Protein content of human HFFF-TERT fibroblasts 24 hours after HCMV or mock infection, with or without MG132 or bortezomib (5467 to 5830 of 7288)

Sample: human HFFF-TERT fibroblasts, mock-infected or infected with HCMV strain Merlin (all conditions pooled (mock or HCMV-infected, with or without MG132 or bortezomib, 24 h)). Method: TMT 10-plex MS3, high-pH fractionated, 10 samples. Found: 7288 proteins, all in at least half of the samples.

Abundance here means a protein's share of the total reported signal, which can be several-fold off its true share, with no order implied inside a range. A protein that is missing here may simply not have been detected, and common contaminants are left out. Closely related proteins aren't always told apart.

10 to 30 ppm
Gene	Protein id	Description	Organism
AAAS	Q9NRG9	Aladin	Homo sapiens
ABCB6	Q9NP58	ATP-binding cassette sub-family B member 6	Homo sapiens
ABHD5	Q8WTS1	1-acylglycerol-3-phosphate O-acyltransferase ABHD5	Homo sapiens
ACACB	O00763	Acetyl-CoA carboxylase 2	Homo sapiens
ACTR8	Q9H981	Actin-related protein 8	Homo sapiens
ACVR1B	P36896	Activin receptor type-1B	Homo sapiens
ACYP1	P07311	Acylphosphatase-1	Homo sapiens
ADCY5	O95622	Adenylate cyclase type 5	Homo sapiens
ADGRA2	Q96PE1	Adhesion G protein-coupled receptor A2	Homo sapiens
ADIRF	Q15847	Adipogenesis regulatory factor	Homo sapiens
AFF1	P51825	AF4/FMR2 family member 1	Homo sapiens
AGAP3	Q96P47	Arf-GAP with GTPase, ANK repeat and PH domain-containing protein 3	Homo sapiens
ALDH1A1	P00352	Aldehyde dehydrogenase 1A1	Homo sapiens
AMDHD2	Q9Y303	N-acetylglucosamine-6-phosphate deacetylase	Homo sapiens
AMOT	Q4VCS5	Angiomotin	Homo sapiens
AMPD3	Q01432	AMP deaminase 3	Homo sapiens
ANAPC16	Q96DE5	Anaphase-promoting complex subunit 16	Homo sapiens
ANGEL2	Q5VTE6	Protein angel homolog 2	Homo sapiens
ANK2	Q01484	Ankyrin-2	Homo sapiens
ANKRD54	Q6NXT1	Ankyrin repeat domain-containing protein 54	Homo sapiens
AP4M1	O00189	AP-4 complex subunit mu-1	Homo sapiens
ARAP3	Q8WWN8	Arf-GAP with Rho-GAP domain, ANK repeat and PH domain-containing protein 3	Homo sapiens
ARMC1	Q9NVT9	Armadillo repeat-containing protein 1	Homo sapiens
ARMH3	Q5T2E6	Armadillo-like helical domain-containing protein 3	Homo sapiens
ASAP3	Q8TDY4	Arf-GAP with SH3 domain, ANK repeat and PH domain-containing protein 3	Homo sapiens
ATG2A	Q2TAZ0	Autophagy-related protein 2 homolog A	Homo sapiens
ATG4B	Q9Y4P1	Cysteine protease ATG4B	Homo sapiens
ATP5F1D	P30049	ATP synthase F(1) complex subunit delta, mitochondrial	Homo sapiens
ATP5MC2	Q06055	ATP synthase F(0) complex subunit C2, mitochondrial	Homo sapiens
ATP5MF	P56134	ATP synthase F(0) complex subunit f, mitochondrial	Homo sapiens
B4GALT4	O60513	Beta-1,4-galactosyltransferase 4	Homo sapiens
BAIAP2L1	Q9UHR4	BAR/IMD domain-containing adapter protein 2-like 1	Homo sapiens
BBS9	Q3SYG4	Protein PTHB1	Homo sapiens
BCL7B	Q9BQE9	B-cell CLL/lymphoma 7 protein family member B	Homo sapiens
BLOC1S3	Q6QNY0	Biogenesis of lysosome-related organelles complex 1 subunit 3	Homo sapiens
BLOC1S4	Q9NUP1	Biogenesis of lysosome-related organelles complex 1 subunit 4	Homo sapiens
BNIP1	Q12981	Vesicle transport protein SEC20	Homo sapiens
BNIP3	Q12983	BCL2/adenovirus E1B 19 kDa protein-interacting protein 3	Homo sapiens
BORCS5	Q969J3	BLOC-1-related complex subunit 5	Homo sapiens
BORCS6	Q96GS4	BLOC-1-related complex subunit 6	Homo sapiens
BORCS8	Q96FH0	BLOC-1-related complex subunit 8	Homo sapiens
BPHL	Q86WA6	Serine hydrolase BPHL	Homo sapiens
C19orf47	Q8N9M1	Uncharacterized protein C19orf47	Homo sapiens
C1orf174	Q8IYL3	UPF0688 protein C1orf174	Homo sapiens
C1orf50	Q9BV19	Uncharacterized protein C1orf50	Homo sapiens
C2orf49	Q9BVC5	Ashwin	Homo sapiens
C3orf38	Q5JPI3	Uncharacterized protein C3orf38	Homo sapiens
CASP6	P55212	Caspase-6	Homo sapiens
CBX4	O00257	E3 SUMO-protein ligase CBX4	Homo sapiens
CCDC136	Q96JN2	Coiled-coil domain-containing protein 136	Homo sapiens
CCDC28A	Q8IWP9	Coiled-coil domain-containing protein 28A	Homo sapiens
CCDC71L	Q8N9Z2	Coiled-coil domain-containing protein 71L	Homo sapiens
CCDC85A	Q96PX6	Coiled-coil domain-containing protein 85A	Homo sapiens
CCND1	P24385	G1/S-specific cyclin-D1	Homo sapiens
CCNT1	O60563	Cyclin-T1	Homo sapiens
CDC42EP5	Q6NZY7	Cdc42 effector protein 5	Homo sapiens
CDCA7L	Q96GN5	Cell division cycle-associated 7-like protein	Homo sapiens
CDK5RAP1	Q96SZ6	Mitochondrial tRNA methylthiotransferase CDK5RAP1	Homo sapiens
CDKN1A	P38936	Cyclin-dependent kinase inhibitor 1	Homo sapiens
CENPE	Q02224	Centromere-associated protein E	Homo sapiens
CENPV	Q7Z7K6	Centromere protein V	Homo sapiens
CEP57	Q86XR8	Centrosomal protein of 57 kDa	Homo sapiens
CEP63	Q96MT8	Centrosomal protein of 63 kDa	Homo sapiens
CES2	O00748	Cocaine esterase	Homo sapiens
CFAP97	Q9P2B7	Cilia- and flagella-associated protein 97	Homo sapiens
CGAS	Q8N884	Cyclic GMP-AMP synthase	Homo sapiens
CLIC6	Q96NY7	Chloride intracellular channel protein 6	Homo sapiens
CLK2	P49760	Dual specificity protein kinase CLK2	Homo sapiens
CMC4	P56277	Cx9C motif-containing protein 4	Homo sapiens
COQ9	O75208	Ubiquinone biosynthesis protein COQ9, mitochondrial	Homo sapiens
CRLF3	Q8IUI8	Cytokine receptor-like factor 3	Homo sapiens
CSGALNACT2	Q8N6G5	Chondroitin sulfate N-acetylgalactosaminyltransferase 2	Homo sapiens
CYBA	P13498	Cytochrome b-245 light chain	Homo sapiens
CYHR1	Q6ZMK1	Cysteine and histidine-rich protein 1	Homo sapiens
DENND1A	Q8TEH3	DENN domain-containing protein 1A	Homo sapiens
DHDDS	Q86SQ9	Dehydrodolichyl diphosphate synthase complex subunit DHDDS	Homo sapiens
DHRS4	Q9BTZ2	Dehydrogenase/reductase SDR family member 4	Homo sapiens
DHX34	Q14147	Probable ATP-dependent RNA helicase DHX34	Homo sapiens
DHX40	Q8IX18	Probable ATP-dependent RNA helicase DHX40	Homo sapiens
DIS3L	Q8TF46	DIS3-like exonuclease 1	Homo sapiens
DKK1	O94907	Dickkopf-related protein 1	Homo sapiens
DNAH5	Q8TE73	Dynein axonemal heavy chain 5	Homo sapiens
DNASE2	O00115	Deoxyribonuclease-2-alpha	Homo sapiens
DPH5	Q9H2P9	Diphthine methyl ester synthase	Homo sapiens
DSTYK	Q6XUX3	Dual serine/threonine and tyrosine protein kinase	Homo sapiens
DVL3	Q92997	Segment polarity protein dishevelled homolog DVL-3	Homo sapiens
ECSIT	Q9BQ95	Evolutionarily conserved signaling intermediate in Toll pathway, mitochondrial	Homo sapiens
EEF2K	O00418	Eukaryotic elongation factor 2 kinase	Homo sapiens
EFCAB7	A8K855	EF-hand calcium-binding domain-containing protein 7	Homo sapiens
ELAVL4	P26378	ELAV-like protein 4	Homo sapiens
ELF2	Q15723	ETS-related transcription factor Elf-2	Homo sapiens
ENPP2	Q13822	Autotaxin	Homo sapiens
EPC1	Q9H2F5	Enhancer of polycomb homolog 1	Homo sapiens
ETNK1	Q9HBU6	Ethanolamine kinase 1	Homo sapiens
ETS1	P14921	Protein C-ets-1	Homo sapiens
EXOC6	Q8TAG9	Exocyst complex component 6	Homo sapiens
EXOSC2	Q13868	Exosome complex component RRP4	Homo sapiens
FAM210A	Q96ND0	Protein FAM210A	Homo sapiens
FBXL20	Q96IG2	F-box/LRR-repeat protein 20	Homo sapiens
FBXO6	Q9NRD1	F-box only protein 6	Homo sapiens
FERRY3	Q9NQ89	Ferry endosomal RAB5 effector complex subunit 3	Homo sapiens
FHIP1B	Q8N612	FHF complex subunit HOOK-interacting protein 1B	Homo sapiens
FICD	Q9BVA6	Protein adenylyltransferase FICD	Homo sapiens
FOSL2	P15408	Fos-related antigen 2	Homo sapiens
FPGT	O14772	Fucose-1-phosphate guanylyltransferase	Homo sapiens
FUCA2	Q9BTY2	Plasma alpha-L-fucosidase	Homo sapiens
FUNDC2	Q9BWH2	FUN14 domain-containing protein 2	Homo sapiens
FUT11	Q495W5	GDP-fucose protein O-fucosyltransferase 4	Homo sapiens
FYN	P06241	Tyrosine-protein kinase Fyn	Homo sapiens
FZR1	Q9UM11	Fizzy-related protein homolog	Homo sapiens
GABARAPL2	P60520	Gamma-aminobutyric acid receptor-associated protein-like 2	Homo sapiens
GADD45GIP1	Q8TAE8	Large ribosomal subunit protein mL64	Homo sapiens
GALNS	P34059	N-acetylgalactosamine-6-sulfatase	Homo sapiens
GALNT4	Q8N4A0	Polypeptide N-acetylgalactosaminyltransferase 4	Homo sapiens
GAN	Q9H2C0	Gigaxonin	Homo sapiens
GCSH	P23434	Glycine cleavage system H protein, mitochondrial	Homo sapiens
GDF6	Q6KF10	Growth/differentiation factor 6	Homo sapiens
GEMIN8	Q9NWZ8	Gem-associated protein 8	Homo sapiens
GGT7	Q9UJ14	Glutathione hydrolase 7	Homo sapiens
GLMN	Q92990	Glomulin	Homo sapiens
GNB1L	Q9BYB4	Guanine nucleotide-binding protein subunit beta-like protein 1	Homo sapiens
GPAT4	Q86UL3	Glycerol-3-phosphate acyltransferase 4	Homo sapiens
GPATCH2	Q9NW75	G patch domain-containing protein 2	Homo sapiens
GPR108	Q9NPR9	Protein GPR108	Homo sapiens
GPR89A	B7ZAQ6	Golgi pH regulator A	Homo sapiens
GPX4	P36969	Phospholipid hydroperoxide glutathione peroxidase GPX4	Homo sapiens
GRAMD1A	Q96CP6	Protein Aster-A	Homo sapiens
GRK2	P25098	Beta-adrenergic receptor kinase 1	Homo sapiens
GRK6	P43250	G protein-coupled receptor kinase 6	Homo sapiens
GSKIP	Q9P0R6	GSK3B-interacting protein	Homo sapiens
GSTT2	P0CG29	Glutathione S-transferase theta-2	Homo sapiens
GZF1	Q9H116	GDNF-inducible zinc finger protein 1	Homo sapiens
HAUS1	Q96CS2	HAUS augmin-like complex subunit 1	Homo sapiens
HAUS3	Q68CZ6	HAUS augmin-like complex subunit 3	Homo sapiens
HBP1	O60381	HMG box-containing protein 1	Homo sapiens
HGFAC	Q04756	Hepatocyte growth factor activator serine protease	Homo sapiens
HMG20A	Q9NP66	High mobility group protein 20A	Homo sapiens
HPS6	Q86YV9	BLOC-2 complex member HPS6	Homo sapiens
HSPA1L	P34931	Heat shock 70 kDa protein 1-like	Homo sapiens
HUS1	O60921	Checkpoint protein HUS1	Homo sapiens
HYCC1	Q9BYI3	Hyccin	Homo sapiens
IFT122	Q9HBG6	Intraflagellar transport protein 122 homolog	Homo sapiens
IFT25	Q9Y547	Intraflagellar transport protein 25 homolog	Homo sapiens
IGF2	P01344	Insulin-like growth factor 2	Homo sapiens
IL17RA	Q96F46	Interleukin-17 receptor A	Homo sapiens
INSR	P06213	Insulin receptor	Homo sapiens
IRAK3	Q9Y616	Interleukin-1 receptor-associated kinase 3	Homo sapiens
ITM2B	Q9Y287	Integral membrane protein 2B	Homo sapiens
ITM2C	Q9NQX7	Integral membrane protein 2C	Homo sapiens
ITPK1	Q13572	Inositol-tetrakisphosphate 1-kinase	Homo sapiens
JRKL	Q9Y4A0	Jerky protein homolog-like	Homo sapiens
KCTD21	Q4G0X4	BTB/POZ domain-containing protein KCTD21	Homo sapiens
KCTD3	Q9Y597	BTB/POZ domain-containing protein KCTD3	Homo sapiens
KCTD5	Q9NXV2	BTB/POZ domain-containing protein KCTD5	Homo sapiens
KHDRBS3	O75525	KH domain-containing, RNA-binding, signal transduction-associated protein 3	Homo sapiens
KLHDC4	Q8TBB5	Kelch domain-containing protein 4	Homo sapiens
KNL1	Q8NG31	Outer kinetochore KNL1 complex subunit KNL1	Homo sapiens
LATS2	Q9NRM7	Serine/threonine-protein kinase LATS2	Homo sapiens
LDAF1	Q96B96	Lipid droplet assembly factor 1	Homo sapiens
LDAH	Q9H6V9	Lipid droplet-associated hydrolase	Homo sapiens
LGMN	Q99538	Legumain	Homo sapiens
LIN7A	O14910	Protein lin-7 homolog A	Homo sapiens
LPAR1	Q92633	Lysophosphatidic acid receptor 1	Homo sapiens
LPCAT1	Q8NF37	Lysophosphatidylcholine acyltransferase 1	Homo sapiens
LPXN	O60711	Leupaxin	Homo sapiens
MAFG	O15525	Transcription factor MafG	Homo sapiens
MAGEH1	Q9H213	Melanoma-associated antigen H1	Homo sapiens
MAGI1	Q96QZ7	Membrane-associated guanylate kinase, WW and PDZ domain-containing protein 1	Homo sapiens
MAK16	Q9BXY0	Protein MAK16 homolog	Homo sapiens
MAPK9	P45984	Mitogen-activated protein kinase 9	Homo sapiens
MARCHF5	Q9NX47	E3 ubiquitin-protein ligase MARCHF5	Homo sapiens
MARCHF6	O60337	E3 ubiquitin-protein ligase MARCHF6	Homo sapiens
MARF1	Q9Y4F3	Meiosis regulator and mRNA stability factor 1	Homo sapiens
MAST2	Q6P0Q8	Microtubule-associated serine/threonine-protein kinase 2	Homo sapiens
MAU2	Q9Y6X3	MAU2 chromatid cohesion factor homolog	Homo sapiens
MCU	Q8NE86	Calcium uniporter protein, mitochondrial	Homo sapiens
MED16	Q9Y2X0	Mediator of RNA polymerase II transcription subunit 16	Homo sapiens
MED22	Q15528	Mediator of RNA polymerase II transcription subunit 22	Homo sapiens
MED30	Q96HR3	Mediator of RNA polymerase II transcription subunit 30	Homo sapiens
MED4	Q9NPJ6	Mediator of RNA polymerase II transcription subunit 4	Homo sapiens
MIB2	Q96AX9	E3 ubiquitin-protein ligase MIB2	Homo sapiens
MICU3	Q86XE3	Calcium uptake protein 3, mitochondrial	Homo sapiens
MLLT6	P55198	Protein AF-17	Homo sapiens
MNAT1	P51948	CDK-activating kinase assembly factor MAT1	Homo sapiens
MRFAP1	Q9Y605	MORF4 family-associated protein 1	Homo sapiens
MRM1	Q6IN84	rRNA methyltransferase 1, mitochondrial	Homo sapiens
MRPS2	Q9Y399	Small ribosomal subunit protein uS2m	Homo sapiens
MRPS34	P82930	Small ribosomal subunit protein mS34	Homo sapiens
MSRA	Q9UJ68	Mitochondrial peptide methionine sulfoxide reductase	Homo sapiens
MTG1	Q9BT17	Mitochondrial ribosome-associated GTPase 1	Homo sapiens
MTMR14	Q8NCE2	Phosphatidylinositol-3,5-bisphosphate 3-phosphatase MTMR14	Homo sapiens
MTX3	Q5HYI7	Metaxin-3	Homo sapiens
MYD88	Q99836	Myeloid differentiation primary response protein MyD88	Homo sapiens
NAA40	Q86UY6	N-alpha-acetyltransferase 40	Homo sapiens
NABP2	Q9BQ15	SOSS complex subunit B1	Homo sapiens
NAGLU	P54802	Alpha-N-acetylglucosaminidase	Homo sapiens
NANP	Q8TBE9	N-acylneuraminate-9-phosphatase	Homo sapiens
NAT1	P18440	Arylamine N-acetyltransferase 1	Homo sapiens
NBEAL1	Q6ZS30	Neurobeachin-like protein 1	Homo sapiens
NCAPH2	Q6IBW4	Condensin-2 complex subunit H2	Homo sapiens
NDUFA13	Q9P0J0	NADH dehydrogenase [ubiquinone] 1 alpha subcomplex subunit 13	Homo sapiens
NEDD4	P46934	E3 ubiquitin-protein ligase NEDD4	Homo sapiens
NFIA	Q12857	Nuclear factor 1 A-type	Homo sapiens
NFKBIE	O00221	NF-kappa-B inhibitor epsilon	Homo sapiens
NME3	Q13232	Nucleoside diphosphate kinase 3	Homo sapiens
NMRAL1	Q9HBL8	NmrA-like family domain-containing protein 1	Homo sapiens
NR2C2	P49116	Nuclear receptor subfamily 2 group C member 2	Homo sapiens
NRP2	O60462	Neuropilin-2	Homo sapiens
NUDT11	Q96G61	Diphosphoinositol polyphosphate phosphohydrolase 3-beta	Homo sapiens
NUMBL	Q9Y6R0	Numb-like protein	Homo sapiens
OPHN1	O60890	Oligophrenin-1	Homo sapiens
P4HTM	Q9NXG6	Transmembrane prolyl 4-hydroxylase	Homo sapiens
PACS2	Q86VP3	Phosphofurin acidic cluster sorting protein 2	Homo sapiens
PANK2	Q9BZ23	Pantothenate kinase 2, mitochondrial	Homo sapiens
PARP2	Q9UGN5	Poly [ADP-ribose] polymerase 2	Homo sapiens
PARVB	Q9HBI1	Beta-parvin	Homo sapiens
PAXIP1	Q6ZW49	PAX-interacting protein 1	Homo sapiens
PBX1	P40424	Pre-B-cell leukemia transcription factor 1	Homo sapiens
PEX3	P56589	Peroxisomal biogenesis factor 3	Homo sapiens
PHACTR2	O75167	Phosphatase and actin regulator 2	Homo sapiens
PHC2	Q8IXK0	Polyhomeotic-like protein 2	Homo sapiens
PIH1D1	Q9NWS0	PIH1 domain-containing protein 1	Homo sapiens
PIP4K2A	P48426	Phosphatidylinositol 5-phosphate 4-kinase type-2 alpha	Homo sapiens
PIP5K1A	Q99755	Phosphatidylinositol 4-phosphate 5-kinase type-1 alpha	Homo sapiens
PITPNM1	O00562	Membrane-associated phosphatidylinositol transfer protein 1	Homo sapiens
PLA2G15	Q8NCC3	Lysosomal phospholipase A and acyltransferase	Homo sapiens
PLEKHF2	Q9H8W4	Pleckstrin homology domain-containing family F member 2	Homo sapiens
PLEKHG3	A1L390	Pleckstrin homology domain-containing family G member 3	Homo sapiens
PNMA1	Q8ND90	Paraneoplastic antigen Ma1	Homo sapiens
POLE	Q07864	DNA polymerase epsilon catalytic subunit A	Homo sapiens
POLE4	Q9NR33	DNA polymerase epsilon subunit 4	Homo sapiens
POLR1D	Q9Y2S0	DNA-directed RNA polymerases I and III subunit RPAC2	Homo sapiens
POLR1F	Q3B726	DNA-directed RNA polymerase I subunit RPA43	Homo sapiens
POLR3C	Q9BUI4	DNA-directed RNA polymerase III subunit RPC3	Homo sapiens
PPAT	Q06203	Amidophosphoribosyltransferase	Homo sapiens
PPP1R37	O75864	Protein phosphatase 1 regulatory subunit 37	Homo sapiens
PRAF2	O60831	PRA1 family protein 2	Homo sapiens
PRC1	O43663	Protein regulator of cytokinesis 1	Homo sapiens
PRDM2	Q13029	PR domain zinc finger protein 2	Homo sapiens
PRKAG2	Q9UGJ0	5'-AMP-activated protein kinase subunit gamma-2	Homo sapiens
PRKCI	P41743	Protein kinase C iota type	Homo sapiens
PRMT9	Q6P2P2	Protein arginine N-methyltransferase 9	Homo sapiens
PRRX2	Q99811	Paired mesoderm homeobox protein 2	Homo sapiens
PTCD1	O75127	Pentatricopeptide repeat-containing protein 1, mitochondrial	Homo sapiens
PTPN21	Q16825	Tyrosine-protein phosphatase non-receptor type 21	Homo sapiens
PTRHD1	Q6GMV3	Putative peptidyl-tRNA hydrolase PTRHD1	Homo sapiens
QNG1	Q5T6V5	Queuosine 5'-phosphate N-glycosylase/hydrolase	Homo sapiens
RAB11FIP1	Q6WKZ4	Rab11 family-interacting protein 1	Homo sapiens
RAB4A	P20338	Ras-related protein Rab-4A	Homo sapiens
RAD1	O60671	Cell cycle checkpoint protein RAD1	Homo sapiens
RAMAC	Q9BTL3	RNA guanine-N7 methyltransferase activating subunit	Homo sapiens
RASSF3	Q86WH2	Ras association domain-containing protein 3	Homo sapiens
RCC1L	Q96I51	RCC1-like G exchanging factor-like protein	Homo sapiens
REEP4	Q9H6H4	Receptor expression-enhancing protein 4	Homo sapiens
REXO1	Q8N1G1	RNA exonuclease 1 homolog	Homo sapiens
RGS12	O14924	Regulator of G-protein signaling 12	Homo sapiens
RGS17	Q9UGC6	Regulator of G-protein signaling 17	Homo sapiens
RIOX2	Q8IUF8	Ribosomal oxygenase 2	Homo sapiens
RNASEH2B	Q5TBB1	Ribonuclease H2 subunit B	Homo sapiens
RNF181	Q9P0P0	E3 ubiquitin-protein ligase RNF181	Homo sapiens
RNF220	Q5VTB9	E3 ubiquitin-protein ligase RNF220	Homo sapiens
RNF41	Q9H4P4	E3 ubiquitin-protein ligase NRDP1	Homo sapiens
RNPS1	Q15287	RNA-binding protein with serine-rich domain 1	Homo sapiens
RPS6KA4	O75676	Ribosomal protein S6 kinase alpha-4	Homo sapiens
RPS6KC1	Q96S38	Ribosomal protein S6 kinase delta-1	Homo sapiens
RUNX1	Q01196	Runt-related transcription factor 1	Homo sapiens
RUSC2	Q8N2Y8	AP-4 complex accessory subunit RUSC2	Homo sapiens
S100A3	P33764	Protein S100-A3	Homo sapiens
SCRN2	Q96FV2	Secernin-2	Homo sapiens
SCRN3	Q0VDG4	Secernin-3	Homo sapiens
SCUBE3	Q8IX30	Signal peptide, CUB and EGF-like domain-containing protein 3	Homo sapiens
SEC61B	P60468	Protein transport protein Sec61 subunit beta	Homo sapiens
SEMA7A	O75326	Semaphorin-7A	Homo sapiens
SERINC3	Q13530	Serine incorporator 3	Homo sapiens
SERPINF1	P36955	Pigment epithelium-derived factor	Homo sapiens
SGIP1	Q9BQI5	SH3-containing GRB2-like protein 3-interacting protein 1	Homo sapiens
SGK3	Q96BR1	Serine/threonine-protein kinase Sgk3	Homo sapiens
SIX1	Q15475	Homeobox protein SIX1	Homo sapiens
SLC16A7	O60669	Monocarboxylate transporter 2	Homo sapiens
SLC35F6	Q8N357	Solute carrier family 35 member F6	Homo sapiens
SLC35G2	Q8TBE7	Solute carrier family 35 member G2	Homo sapiens
SLC6A6	P31641	Sodium- and chloride-dependent taurine transporter	Homo sapiens
SMAD3	P84022	Mothers against decapentaplegic homolog 3	Homo sapiens
SMPD4	Q9NXE4	Sphingomyelin phosphodiesterase 4	Homo sapiens
SNX21	Q969T3	Sorting nexin-21	Homo sapiens
SNX30	Q5VWJ9	Sorting nexin-30	Homo sapiens
SPATA2	Q9UM82	Spermatogenesis-associated protein 2	Homo sapiens
SPG11	Q96JI7	Spatacsin	Homo sapiens
SPOP	O43791	Speckle-type POZ protein	Homo sapiens
SPRYD3	Q8NCJ5	SPRY domain-containing protein 3	Homo sapiens
SRA1	Q9HD15	Steroid receptor RNA activator 1	Homo sapiens
STK25	O00506	Serine/threonine-protein kinase 25	Homo sapiens
STK35	Q8TDR2	Serine/threonine-protein kinase 35	Homo sapiens
STX3	Q13277	Syntaxin-3	Homo sapiens
STYX	Q8WUJ0	Serine/threonine/tyrosine-interacting protein	Homo sapiens
SUCO	Q9UBS9	SUN domain-containing ossification factor	Homo sapiens
TAF6	P49848	Transcription initiation factor TFIID subunit 6	Homo sapiens
TBC1D22A	Q8WUA7	TBC1 domain family member 22A	Homo sapiens
TCEA2	Q15560	Transcription elongation factor A protein 2	Homo sapiens
TDP2	O95551	Tyrosyl-DNA phosphodiesterase 2	Homo sapiens
TECPR2	O15040	Tectonin beta-propeller repeat-containing protein 2	Homo sapiens
TENM3	Q9P273	Teneurin-3	Homo sapiens
TFPI2	P48307	Tissue factor pathway inhibitor 2	Homo sapiens
TGFBR3	Q03167	Transforming growth factor beta receptor type 3	Homo sapiens
THAP11	Q96EK4	THAP domain-containing protein 11	Homo sapiens
THAP12	O43422	52 kDa repressor of the inhibitor of the protein kinase	Homo sapiens
TIMELESS	Q9UNS1	Protein timeless homolog	Homo sapiens
TIMM17A	Q99595	Mitochondrial import inner membrane translocase subunit Tim17-A	Homo sapiens
TMED1	Q13445	Transmembrane emp24 domain-containing protein 1	Homo sapiens
TMED3	Q9Y3Q3	Transmembrane emp24 domain-containing protein 3	Homo sapiens
TMED4	Q7Z7H5	Transmembrane emp24 domain-containing protein 4	Homo sapiens
TMEM181	Q9P2C4	Transmembrane protein 181	Homo sapiens
TMEM59	Q9BXS4	Transmembrane protein 59	Homo sapiens
TMEM9B	Q9NQ34	Transmembrane protein 9B	Homo sapiens
TMUB2	Q71RG4	Transmembrane and ubiquitin-like domain-containing protein 2	Homo sapiens
TMX4	Q9H1E5	Thioredoxin-related transmembrane protein 4	Homo sapiens
TNRC18	O15417	Trinucleotide repeat-containing gene 18 protein	Homo sapiens
TOB1	P50616	Protein Tob1	Homo sapiens
TOP1MT	Q969P6	DNA topoisomerase I, mitochondrial	Homo sapiens
TOPBP1	Q92547	DNA topoisomerase 2-binding protein 1	Homo sapiens
TP53	P04637	Cellular tumor antigen p53	Homo sapiens
TPRKB	Q9Y3C4	EKC/KEOPS complex subunit TPRKB	Homo sapiens
TPST2	O60704	Protein-tyrosine sulfotransferase 2	Homo sapiens
TRAPPC2	P0DI81	Trafficking protein particle complex subunit 2	Homo sapiens
TRIAP1	O43715	TP53-regulated inhibitor of apoptosis 1	Homo sapiens
TRM1	F5HC79	Tripartite terminase subunit 1	Human cytomegalovirus
TRO	Q12816	Trophinin	Homo sapiens
TTC33	Q6PID6	Tetratricopeptide repeat protein 33	Homo sapiens
TTC9C	Q8N5M4	Tetratricopeptide repeat protein 9C	Homo sapiens
TTYH3	Q9C0H2	Protein tweety homolog 3	Homo sapiens
TUBB4A	P04350	Tubulin beta-4A chain	Homo sapiens
TUSC2	O75896	Tumor suppressor candidate 2	Homo sapiens
UBE2J2	Q8N2K1	Ubiquitin-conjugating enzyme E2 J2	Homo sapiens
UBE2Q2	Q8WVN8	Ubiquitin-conjugating enzyme E2 Q2	Homo sapiens
UBL7	Q96S82	Ubiquitin-like protein 7	Homo sapiens
UBOX5	O94941	RING finger protein 37	Homo sapiens
UBTD2	Q8WUN7	Ubiquitin domain-containing protein 2	Homo sapiens
UCKL1	Q9NWZ5	Uridine-cytidine kinase-like 1	Homo sapiens
ULK1	O75385	Serine/threonine-protein kinase ULK1	Homo sapiens
USP36	Q9P275	Ubiquitin carboxyl-terminal hydrolase 36	Homo sapiens
VAMP2	P63027	Vesicle-associated membrane protein 2	Homo sapiens
VCAN	P13611	Versican core protein	Homo sapiens
VHL	P40337	von Hippel-Lindau disease tumor suppressor	Homo sapiens
VTI1A	Q96AJ9	Vesicle transport through interaction with t-SNAREs homolog 1A	Homo sapiens
VWA5A	O00534	von Willebrand factor A domain-containing protein 5A	Homo sapiens
WASF1	Q92558	Actin-binding protein WASF1	Homo sapiens
WDR24	Q96S15	GATOR2 complex protein WDR24	Homo sapiens
WDR53	Q7Z5U6	WD repeat-containing protein 53	Homo sapiens
WDR62	O43379	WD repeat-containing protein 62	Homo sapiens
WDR89	Q96FK6	WD repeat-containing protein 89	Homo sapiens
WDSUB1	Q8N9V3	WD repeat, SAM and U-box domain-containing protein 1	Homo sapiens
WHR1	P49842	Winged helix repair factor 1	Homo sapiens
WIPF1	O43516	WAS/WASL-interacting protein family member 1	Homo sapiens
WWC3	Q9ULE0	Protein WWC3	Homo sapiens
XPA	P23025	DNA repair protein complementing XP-A cells	Homo sapiens
XYLB	O75191	Xylulose kinase	Homo sapiens
ZC3H6	P61129	Zinc finger CCCH domain-containing protein 6	Homo sapiens
ZMAT1	Q5H9K5	Zinc finger matrin-type protein 1	Homo sapiens
ZMYM3	Q14202	Zinc finger MYM-type protein 3	Homo sapiens
ZNF131	P52739	Zinc finger protein 131	Homo sapiens
ZNF384	Q8TF68	Zinc finger protein 384	Homo sapiens
ZNF579	Q8NAF0	Zinc finger protein 579	Homo sapiens
ZNF845	Q96IR2	Zinc finger protein 845	Homo sapiens
ZNG1C	Q5JTY5	Zinc-regulated GTPase metalloprotein activator 1C	Homo sapiens